Pseudomonas putida Broad specificity amino-acid racemase (alr) [Q88GJ9]

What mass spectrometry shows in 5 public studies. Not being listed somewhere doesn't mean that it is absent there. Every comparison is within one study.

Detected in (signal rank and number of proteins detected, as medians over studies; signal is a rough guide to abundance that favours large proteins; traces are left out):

  cultured cells: rank 1300 of 2100 (5 studies, 710 to 1400)

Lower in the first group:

  48 h vs 8 h in deepwell plates [Pseudomonas putida KT2440 engineered strain 2595]: 8.8× (n=3)
  24 h vs 8 h in tubes [Pseudomonas putida KT2440 engineered strain 2595]: 10× (n=3)
  48 h vs 8 h in tubes [Pseudomonas putida KT2440 engineered strain 2595]: 15× (n=3)